**Ppp2r5a (Serine/threonine-protein phosphatase 2A 56 kDa regulatory subunit alpha isoform) in Mus musculus (entries 1 to 166 of 332)**

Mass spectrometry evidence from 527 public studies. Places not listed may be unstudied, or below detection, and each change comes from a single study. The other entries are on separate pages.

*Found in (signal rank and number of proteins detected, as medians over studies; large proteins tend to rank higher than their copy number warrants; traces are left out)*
• retinal progenitor cells — no. 110 of 4700 (1 study)
• adipose tissue — no. 890 of 6500 (1 study)
• gonadal adipose tissue — no. 920 of 6400 (1 study)
• nucleus pulposus — no. 830 of 4300 (1 study)
• blood myeloid cells — no. 1000 of 6000 (1 study)
• diaphragm — no. 1100 of 6100 (1 study)
• subcutaneous white adipose tissue — no. 1100 of 6100 (3 studies, 940 to 1400)
• Hoxb8-derived neutrophils — no. 910 of 3900 (1 study)
• forearm bone — no. 1200 of 6400 (1 study)
• bone marrow neutrophils — no. 900 of 3700 (4 studies, 520 to 1700)
• subcutaneous adipose tissue — no. 1200 of 6200 (2 studies, 710 to 1600)
• brown adipose tissue — no. 960 of 4300 (11 studies, middle half 840 to 1100)
• epididymal white adipose tissue — no. 1100 of 5500 (4 studies, 1000 to 1200)
• brain endothelial cells — no. 1200 of 6400 (2 studies, 58 to 2300)
• liver sinusoidal endothelial cells — no. 1200 of 6500 (1 study)
• gonadal white adipocytes — no. 1400 of 7600 (1 study)
• bone marrow pro/pre-B cells — no. 1000 of 4200 (1 study)
• heart left ventricle — no. 860 of 2900 (7 studies, 690 to 2000)
• calvaria — no. 1100 of 4600 (1 study)
• cardiomyocytes — no. 1000 of 3900 (2 studies, 760 to 1300)
• spinal cord macrophages — no. 1500 of 8400 (1 study)
• heart infarct border zone — no. 890 of 2900 (1 study)
• lung neutrophils — no. 1000 of 4000 (2 studies, 640 to 1400)
• glomeruli — no. 1600 of 9700 (1 study)
• pelvis — no. 1300 of 6100 (1 study)
• bone marrow inflammatory monocytes — no. 1400 of 6700 (1 study)
• femur — no. 1400 of 6200 (1 study)
• right ventricle — no. 1200 of 4800 (4 studies, 1200 to 1300)
• forebrain — no. 1600 of 7600 (1 study)
• visceral adipose tissue — no. 1400 of 6300 (2 studies, 760 to 2100)
• extensor digitorum longus muscle — no. 1100 of 3400 (2 studies, 1000 to 1200)
• natural killer cells — no. 1300 of 4600 (2 studies, 1200 to 1400)
• skeletal muscle fibers — no. 830 of 1800 (1 study)
• soleus muscle — no. 1300 of 4500 (6 studies, 990 to 1800)
• left ventricle — no. 1300 of 4700 (6 studies, 610 to 1600)
• cortex — no. 1500 of 5400 (2 studies, 880 to 2000)
• heart — no. 1300 of 3800 (30 studies, middle half 1100 to 1400)
• AML cells — no. 1500 of 5600 (1 study)
• naive CD8+ T cells — no. 1400 of 4700 (2 studies, 1000 to 1800)
• thymus — no. 1800 of 7800 (3 studies, 1100 to 2500)
• peritoneal macrophages — no. 1700 of 6800 (1 study)
• preosteoclasts — no. 1600 of 5600 (1 study)
• muscle-tendon junction — no. 1200 of 3400 (1 study)
• naive CD4+ T cells — no. 1200 of 3100 (3 studies, 580 to 2800)
• immortalized macrophages — no. 1500 of 4900 (1 study)
• liver endothelial cells — no. 1400 of 4100 (1 study)
• left atrium — no. 1600 of 5300 (2 studies, 1300 to 2000)
• quadriceps muscle — no. 1300 of 3100 (3 studies, 790 to 2000)
• prefrontal cortex — no. 1700 of 5600 (4 studies, 1500 to 1900)
• ileum — no. 1400 of 3800 (2 studies, 670 to 2100)
• thoracic aorta — no. 2000 of 7900 (1 study)
• pancreatic cancer cells — no. 1900 of 7100 (1 study)
• skeletal muscle — no. 1400 of 3700 (11 studies, middle half 1100 to 1600)
• spleen T cells — no. 1300 of 3300 (1 study)
• bone marrow — no. 1500 of 4400 (4 studies, 1400 to 1700)
• astrocytes — no. 1900 of 6800 (2 studies, 1600 to 2300)
• blood basophils — no. 1400 of 3700 (1 study)
• right atrium — no. 1700 of 5500 (2 studies, 1400 to 2100)
• skin — no. 1800 of 5500 (2 studies, 700 to 2800)
• rectus femoris muscle — no. 1200 of 2700 (1 study)
• reticulocytes — no. 1200 of 2500 (1 study)
• thalamus — no. 2300 of 8800 (1 study)
• T-cell blasts — no. 1600 of 4100 (1 study)
• flexor digitorum brevis muscle — no. 1000 of 1700 (1 study)
• midbrain — no. 1800 of 5100 (1 study)
• abscess interface (Mus musculus with Staphylococcus aureus) — no. 1200 of 2200 (1 study)
• kidney glomerulus — no. 2400 of 8800 (1 study)
• large intestine — no. 2200 of 7300 (1 study)
• marginal zone B cells — no. 1800 of 4900 (1 study)
• splenic marginal zone B cells — no. 1800 of 4900 (1 study)
• paw skin — no. 2100 of 6900 (2 studies, 1900 to 2300)
• lung — no. 1900 of 5700 (18 studies, middle half 1400 to 2100)
• podocytes — no. 1900 of 5500 (2 studies, 1600 to 2100)
• spleen B cells — no. 2000 of 5900 (2 studies, 1900 to 2000)
• peritoneal exudate cells — no. 1800 of 4700 (1 study)
• olfactory bulb — no. 1600 of 3600 (3 studies, 1400 to 2100)
• gastrocnemius muscle — no. 1500 of 3400 (5 studies, 840 to 1700)
• frontal cortex — no. 1900 of 5400 (2 studies, 1400 to 2400)
• peritoneal mast cells — no. 1800 of 4700 (1 study)
• lymph node T cells — no. 2200 of 7000 (1 study)
• pancreatic islets — no. 2000 of 5900 (5 studies, 1800 to 3000)
• CD8+ T cells — no. 2100 of 6700 (11 studies, middle half 1700 to 2500)
• spleen — no. 2100 of 6600 (11 studies, middle half 1600 to 2600)
• synovial fluid — no. 1200 of 2000 (1 study)
• blood progenitor cells — no. 2400 of 8300 (1 study)
• glomerular endothelial cells — no. 1700 of 4000 (1 study)
• nucleus accumbens — no. 1900 of 5400 (1 study)
• tibialis anterior muscle — no. 1200 of 2000 (3 studies, 820 to 1200)
• striatum — no. 2000 of 5700 (7 studies, 1300 to 2500)
• tendon — no. 1600 of 3600 (1 study)
• distal colon — no. 2100 of 6000 (1 study)
• CD4+ T cells — no. 2200 of 6600 (8 studies, middle half 1800 to 2400)
• gastric epithelial cells — no. 1800 of 4400 (1 study)
• lung fibroblasts — no. 2300 of 7100 (1 study)
• hematopoietic progenitor cells — no. 2200 of 6600 (1 study)
• bone marrow monocytes — no. 1800 of 4100 (1 study)
• back skin dermis — no. 1200 of 1900 (1 study)
• B cells — no. 2300 of 6800 (2 studies, 1600 to 3000)
• hippocampal neurons — no. 2400 of 7300 (2 studies, 1900 to 2900)
• brain — no. 2100 of 5400 (39 studies, middle half 1700 to 2400)
• circle of Willis — no. 1800 of 4000 (1 study)
• spinal cord stem cell cultures — no. 2000 of 4900 (1 study)
• Hoxb8 progenitor cells — no. 2000 of 4800 (1 study)
• superior mesenteric artery — no. 1400 of 2400 (1 study)
• activated splenocytes — no. 2000 of 5000 (1 study)
• corpus callosum — no. 2100 of 5100 (2 studies, 1900 to 2200)
• cerebral cortex — no. 2000 of 5000 (13 studies, middle half 1900 to 2200)
• ear dermis — no. 1300 of 2000 (1 study)
• stomach — no. 2500 of 7700 (3 studies, 1800 to 3000)
• saliva — no. 1500 of 2700 (1 study)
• activated B cells — no. 2600 of 7800 (2 studies, 2000 to 3100)
• proximal colon — no. 2300 of 5900 (1 study)
• Th2 cells — no. 2500 of 7200 (2 studies, 2200 to 2800)
• hippocampus — no. 2000 of 4800 (32 studies, middle half 1800 to 2400)
• Hoxb8-derived macrophages — no. 2100 of 5100 (2 studies, 1700 to 2600)
• cortico-hippocampal neurons — no. 1800 of 3800 (1 study)
• bEnd.3 cells — no. 2200 of 5300 (2 studies, 1900 to 2400)
• B16 cells — no. 2300 of 5600 (1 study)
• lung tumor — no. 2300 of 5500 (1 study)
• MutuDC cells — no. 2400 of 6400 (1 study)
• iKras PDAC cells — no. 2200 of 5100 (1 study)
• aortic root — no. 1500 of 2400 (1 study)
• T cells — no. 2400 of 6100 (3 studies, 1700 to 2600)
• LLC cells — no. 2300 of 5500 (1 study)
• bone marrow-derived dendritic cells — no. 1700 of 2900 (2 studies, 1600 to 1700)
• colon epithelial cells — no. 2400 of 5800 (4 studies, 2100 to 3200)
• splenic red pulp macrophages — no. 2500 of 6400 (1 study)
• muscle — no. 1900 of 3500 (2 studies, 1400 to 2400)
• C2C12 cells — no. 2700 of 7200 (1 study)
• hepatocytes — no. 2800 of 7700 (2 studies, 2000 to 3600)
• bone marrow-derived macrophages — no. 2500 of 6100 (9 studies, middle half 2000 to 2500)
• cytotoxic T cells — no. 2600 of 6600 (5 studies, 2200 to 3400)
• cultured microglia — no. 2700 of 7000 (1 study)
• alveolar macrophages — no. 2000 of 4000 (1 study)
• immortalized bone marrow-derived macrophages — no. 2400 of 5400 (2 studies, 2000 to 2800)
• glomerulus — no. 2300 of 5100 (4 studies, 1900 to 4300)
• sperm — no. 2200 of 4600 (2 studies, 2000 to 2500)
• cardiac outflow tract — no. 2600 of 6200 (1 study)
• pre-B cells — no. 1800 of 3000 (2 studies, 1600 to 2000)
• hippocampal graft (Homo sapiens with Mus musculus) — no. 2900 of 7600 (1 study)
• Neuro-2a cells — no. 2900 of 7200 (2 studies, 2300 to 3400)
• MH22a cells — no. 2700 of 6300 (1 study)
• aorta — no. 2200 of 4400 (3 studies, 2100 to 2700)
• liver — no. 2500 of 5300 (63 studies, middle half 1900 to 2800)
• kidney — no. 2600 of 5800 (18 studies, middle half 2300 to 3000)
• macrophages — no. 2500 of 5500 (2 studies, 2400 to 2700)
• sciatic nerve — no. 2800 of 6700 (4 studies, 1800 to 3400)
• mammary tumor cells — no. 1800 of 2700 (1 study)
• colon epithelium (Mus musculus with Citrobacter rodentium) — no. 2800 of 6300 (1 study)
• primary neurons — no. 3300 of 9200 (1 study)
• embryonic stem cells — no. 2600 of 5700 (14 studies, middle half 2400 to 3200)
• ML-1 cells — no. 2900 of 7000 (1 study)
• LM3 cells — no. 2700 of 5800 (1 study)
• induced regulatory T cells — no. 2200 of 3800 (1 study)
• neural retina — no. 2800 of 6200 (2 studies, 2100 to 3500)
• cortical thymic epithelial cells — no. 1900 of 2900 (1 study)
• peripheral nerve — no. 2000 of 2900 (1 study)
• mesangial cells — no. 2100 of 3500 (1 study)
• RAW264.7 cells (Mus musculus with Streptococcus suis) — no. 1900 of 2800 (1 study)
• B16-F10 cells — no. 3100 of 7400 (1 study)
• leukemia stem cells — no. 2900 of 6100 (2 studies, 2200 to 3600)
• colon — no. 2400 of 4400 (8 studies, middle half 2100 to 2900)
• pericytes — no. 2600 of 5000 (1 study)
• fetal liver HSPCs — no. 2100 of 3300 (1 study)
• Th17 cells — no. 2900 of 6000 (1 study)
• alveolar type 2 cells — no. 2300 of 3700 (1 study)